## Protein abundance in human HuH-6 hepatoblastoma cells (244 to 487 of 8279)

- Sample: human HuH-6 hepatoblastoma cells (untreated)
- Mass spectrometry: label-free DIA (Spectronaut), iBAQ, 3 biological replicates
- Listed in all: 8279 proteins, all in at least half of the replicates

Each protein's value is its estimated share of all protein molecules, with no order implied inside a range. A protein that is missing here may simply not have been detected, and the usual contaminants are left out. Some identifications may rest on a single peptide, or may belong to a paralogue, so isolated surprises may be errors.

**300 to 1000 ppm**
ATP-citrate synthase (ACLY); Beta-actin-like protein 2 (ACTBL2); Alpha-actinin-1 (ACTN1); Alpha-actinin-4 (ACTN4); Actin-related protein 2 (ACTR2); Actin-related protein 3 (ACTR3); Adenylate kinase 2, mitochondrial (AK2); Adenylate kinase 4, mitochondrial (AK4); Aldo-keto reductase family 1 member A1 (AKR1A1); Aldehyde dehydrogenase, mitochondrial (ALDH2); Acidic leucine-rich nuclear phosphoprotein 32 family member A (ANP32A); Annexin A11 (ANXA11); Adenine phosphoribosyltransferase (APRT).
Coatomer subunit delta (ARCN1); ADP-ribosylation factor 4 (ARF4); Rho GDP-dissociation inhibitor 1 (ARHGDIA); Actin-related protein 2/3 complex subunit 3 (ARPC3); Actin-related protein 2/3 complex subunit 4 (ARPC4); ATPase family AAA domain-containing protein 3A (ATAD3A); Sodium/potassium-transporting ATPase subunit alpha-1 (ATP1A1); ATP synthase F(1) complex subunit gamma, mitochondrial (ATP5F1C); ATP synthase F(0) complex subunit e, mitochondrial (ATP5ME); ATP synthase F(0) complex subunit f, mitochondrial (ATP5MF); ATP synthase F(0) complex subunit g, mitochondrial (ATP5MG); ATP synthase peripheral stalk subunit OSCP, mitochondrial (ATP5PO); Bromodomain adjacent to zinc finger domain protein 1A (BAZ1A).
Calcyclin-binding protein (CACYBP); Caldesmon (CALD1); Calreticulin (CALR); Calumenin (CALU); Adenylyl cyclase-associated protein 1 (CAP1); F-actin-capping protein subunit alpha-1 (CAPZA1); F-actin-capping protein subunit beta (CAPZB); Chromobox protein homolog 3 (CBX3); T-complex protein 1 subunit epsilon (CCT5); T-complex protein 1 subunit zeta (CCT6A); T-complex protein 1 subunit eta (CCT7); Protein CDV3 homolog (CDV3); Liver carboxylesterase 1 (CES1).
Coiled-coil-helix-coiled-coil-helix domain-containing protein 2 (CHCHD2); Cytoskeleton-associated protein 4 (CKAP4); Clathrin heavy chain 1 (CLTC); Cytosolic non-specific dipeptidase (CNDP2); Calponin-2 (CNN2); Calponin-3 (CNN3); Cytochrome c oxidase subunit 4 isoform 1, mitochondrial (COX4I1); Cytochrome c oxidase subunit 5B, mitochondrial (COX5B); Cytochrome c oxidase subunit 6C (COX6C); Citrate synthase, mitochondrial (CS); Exportin-2 (CSE1L); Cystatin-B (CSTB); Src substrate cortactin (CTTN).
Dolichyl-diphosphooligosaccharide--protein glycosyltransferase 48 kDa subunit (DDOST); Probable ATP-dependent RNA helicase DDX17 (DDX17); Nucleolar RNA helicase 2 (DDX21); ATP-dependent RNA helicase DDX3X (DDX3X); ATP-dependent RNA helicase A (DHX9); Dihydropyrimidinase-related protein 3 (DPYSL3); Destrin (DSTN); Dynein light chain 1, cytoplasmic (DYNLL1); Endothelial differentiation-related factor 1 (EDF1); EF-hand domain-containing protein D2 (EFHD2); Eukaryotic translation initiation factor 2 subunit 1 (EIF2S1); Eukaryotic translation initiation factor 2 subunit 3 (EIF2S3); Eukaryotic translation initiation factor 3 subunit A (EIF3A).
Eukaryotic translation initiation factor 3 subunit B (EIF3B); Eukaryotic translation initiation factor 3 subunit F (EIF3F); Eukaryotic translation initiation factor 4B (EIF4B); Eukaryotic translation initiation factor 4H (EIF4H); Eukaryotic translation initiation factor 6 (EIF6); ELAV-like protein 1 (ELAVL1); Electron transfer flavoprotein subunit alpha, mitochondrial (ETFA); Ezrin (EZR); Fatty acid synthase (FASN); Peptidyl-prolyl cis-trans isomerase FKBP4 (FKBP4); Filamin-B (FLNB); Filamin-C (FLNC); Neutral alpha-glucosidase AB (GANAB).
Lactoylglutathione lyase (GLO1); Glutaredoxin-3 (GLRX3); Glutamate dehydrogenase 1, mitochondrial (GLUD1); Histone H1.2 (H1-2); Histone H2A type 2-C (H2AC20); Histone H3-7 (H3-7); Heme-binding protein 1 (HEBP1); Adenosine 5'-monophosphoramidase HINT1 (HINT1); High mobility group protein B2 (HMGB2); High mobility group protein B3 (HMGB3); High mobility group nucleosome-binding domain-containing protein 3 (HMGN3); Heterogeneous nuclear ribonucleoprotein A/B (HNRNPAB); Heterogeneous nuclear ribonucleoprotein D-like (HNRNPDL).
Heterogeneous nuclear ribonucleoprotein F (HNRNPF); Heterogeneous nuclear ribonucleoprotein L (HNRNPL); 3-hydroxyacyl-CoA dehydrogenase type-2 (HSD17B10); Putative endoplasmin-like protein (HSP90B2P); Heat shock 70 kDa protein 4 (HSPA4); Isocitrate dehydrogenase [NADP], mitochondrial (IDH2); Insulin-like growth factor 2 mRNA-binding protein 1 (IGF2BP1); Interleukin enhancer-binding factor 2 (ILF2); Interleukin enhancer-binding factor 3 (ILF3); Inosine-5'-monophosphate dehydrogenase 2 (IMPDH2); Jupiter microtubule associated homolog 2 (JPT2); KH domain-containing, RNA-binding, signal transduction-associated protein 1 (KHDRBS1); Importin subunit alpha-1 (KPNA2).
Importin subunit beta-1 (KPNB1); Keratin, type II cytoskeletal 7 (KRT7); LIM and SH3 domain protein 1 (LASP1); Galectin-1 (LGALS1); Protein lin-28 homolog A (LIN28A); Leucine-rich PPR motif-containing protein, mitochondrial (LRPPRC); Leucine-rich repeat-containing protein 47 (LRRC47); Microtubule-associated protein RP/EB family member 1 (MAPRE1); Matrin-3 (MATR3); Malate dehydrogenase, cytoplasmic (MDH1); Moesin (MSN); Cytochrome c oxidase subunit 2 (MT-CO2); Nucleosome assembly protein 1-like 4 (NAP1L4).
Nucleoside diphosphate kinase A (NME1); Nuclear migration protein nudC (NUDC); Nuclear pore complex protein Nup205 (NUP205); Ornithine aminotransferase, mitochondrial (OAT); Obg-like ATPase 1 (OLA1); Proliferation-associated protein 2G4 (PA2G4); Bifunctional phosphoribosylaminoimidazole carboxylase/phosphoribosylaminoimidazole succinocarboxamide synthetase (PAICS); Pterin-4-alpha-carbinolamine dehydratase (PCBD1); 28 kDa heat- and acid-stable phosphoprotein (PDAP1); Protein disulfide-isomerase A6 (PDIA6); 6-phosphogluconolactonase (PGLS); Inorganic pyrophosphatase (PPA1); Thioredoxin-dependent peroxide reductase, mitochondrial (PRDX3).
Peroxiredoxin-4 (PRDX4); Glucosidase 2 subunit beta (PRKCSH); Proteasome subunit alpha type-1 (PSMA1); Proteasome subunit alpha type-2 (PSMA2); Proteasome subunit alpha type-4 (PSMA4); Proteasome subunit alpha type-5 (PSMA5); Proteasome subunit alpha type-6 (PSMA6); Proteasome subunit beta type-2 (PSMB2); Proteasome subunit beta type-6 (PSMB6); 26S proteasome regulatory subunit 4 (PSMC1); 26S proteasome regulatory subunit 7 (PSMC2); 26S proteasome regulatory subunit 6A (PSMC3); 26S proteasome regulatory subunit 8 (PSMC5).
26S proteasome regulatory subunit 10B (PSMC6); 26S proteasome non-ATPase regulatory subunit 11 (PSMD11); Proteasome activator complex subunit 3 (PSME3); Polypyrimidine tract-binding protein 1 (PTBP1); Prostaglandin E synthase 3 (PTGES3); Ras-related protein Rab-10 (RAB10); Ras-related protein Rab-11A (RAB11A); Ras-related C3 botulinum toxin substrate 1 (RAC1); UV excision repair protein RAD23 homolog B (RAD23B); Ran-specific GTPase-activating protein (RANBP1); Ras-related protein Rap-1b (RAP1B); Arginine--tRNA ligase, cytoplasmic (RARS1); Histone-binding protein RBBP4 (RBBP4).
RNA-binding motif protein, X chromosome (RBMX); Regulator of chromosome condensation (RCC1); Large ribosomal subunit protein eL20 (RPL18A); Ribosomal protein eL42-like (RPL36AL); Small ribosomal subunit protein eS27 (RPS27); RNA-splicing ligase RtcB homolog (RTCB); Protein S100-A13 (S100A13); Protein S100-A4 (S100A4); Small COPII coat GTPase SAR1A (SAR1A); SAP domain-containing ribonucleoprotein (SARNP); Protein transport protein Sec61 subunit gamma (SEC61G); SERPINE1 mRNA-binding protein 1 (SERBP1); Serine hydroxymethyltransferase, mitochondrial (SHMT2).
Solute carrier family 25 member 3 (SLC25A3); Solute carrier family 2, facilitated glucose transporter member 1 (SLC2A1); SRA stem-loop-interacting RNA-binding protein, mitochondrial (SLIRP); U1 small nuclear ribonucleoprotein 70 kDa (SNRNP70); Small nuclear ribonucleoprotein Sm D1 (SNRPD1); Superoxide dismutase [Cu-Zn] (SOD1); Spectrin beta chain, non-erythrocytic 1 (SPTBN1); Signal recognition particle 14 kDa protein (SRP14); Serine/arginine-rich splicing factor 6 (SRSF6); Lupus La protein (SSB); Translocon-associated protein subunit delta (SSR4); Stathmin (STMN1); Sulfotransferase 1A1 (SULT1A1).
Small ubiquitin-related modifier 2 (SUMO2); Heterogeneous nuclear ribonucleoprotein Q (SYNCRIP); Tubulin-specific chaperone A (TBCA); T-complex protein 1 subunit alpha (TCP1); Transferrin receptor protein 1 (TFRC); Lamina-associated polypeptide 2, isoforms beta/gamma (TMPO); Mitochondrial import receptor subunit TOM34 (TOMM34); Tropomyosin alpha-3 chain (TPM3); Tropomyosin alpha-4 chain (TPM4); Transcription intermediary factor 1-beta (TRIM28); Tubulin beta-1 chain (TUBB1); Elongation factor Tu, mitochondrial (TUFM); Thioredoxin domain-containing protein 17 (TXNDC17).
Thioredoxin domain-containing protein 5 (TXNDC5); Splicing factor U2AF 65 kDa subunit (U2AF2); Ubiquitin-like modifier-activating enzyme 1 (UBA1); Ubiquitin-conjugating enzyme E2 D2 (UBE2D2); Ubiquitin-conjugating enzyme E2 L3 (UBE2L3); UDP-glucose 6-dehydrogenase (UGDH); Vesicle-associated membrane protein-associated protein A (VAPA); Synaptic vesicle membrane protein VAT-1 homolog (VAT1); Vinculin (VCL); Non-selective voltage-gated ion channel VDAC1 (VDAC1); WD repeat-containing protein 1 (WDR1); Xaa-Pro aminopeptidase 3 (XPNPEP3); X-ray repair cross-complementing protein 5 (XRCC5).
14-3-3 protein eta (YWHAH).

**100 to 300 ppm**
THO complex subunit 4 (ALYREF); Annexin A1 (ANXA1); BolA-like protein 2 (BOLA2); Complement component 1 Q subcomponent-binding protein, mitochondrial (C1QBP); Hsp90 co-chaperone Cdc37 (CDC37); UMP-CMP kinase (CMPK1); Coatomer subunit zeta-1 (COPZ1); Copine-1 (CPNE1); Aspartate--tRNA ligase, cytoplasmic (DARS1); Delta(24)-sterol reductase (DHCR24); 116 kDa U5 small nuclear ribonucleoprotein component (EFTUD2); Eukaryotic translation initiation factor 3 subunit G (EIF3G); Junctional adhesion molecule A (F11R); Aspartate aminotransferase, cytoplasmic (GOT1); Aspartate aminotransferase, mitochondrial (GOT2); Glutathione S-transferase A1 (GSTA1); Histone H2A type 2-B (H2AC21); Trifunctional enzyme subunit beta, mitochondrial (HADHB); Vesicular integral-membrane protein VIP36 (LMAN2); Microsomal glutathione S-transferase 2 (MGST2); Na(+)/H(+) exchange regulatory cofactor NHE-RF1 (NHERF1); NSFL1 cofactor p47 (NSFL1C); ATP-dependent 6-phosphofructokinase, platelet type (PFKP); Pyruvate kinase PKLR (PKLR); Proteasome subunit beta type-1 (PSMB1); Dolichyl-diphosphooligosaccharide--protein glycosyltransferase subunit 2 (RPN2); Splicing factor 1 (SF1); Small nuclear ribonucleoprotein-associated proteins B and B' (SNRPB); Spectrin alpha chain, non-erythrocytic 1 (SPTAN1); Spermidine synthase (SRM).
Signal recognition particle 9 kDa protein (SRP9); Mitochondrial import receptor subunit TOM22 homolog (TOMM22); Tumor protein D54 (TPD52L2); Transformer-2 protein homolog beta (TRA2B); 14-3-3 protein gamma (YWHAG).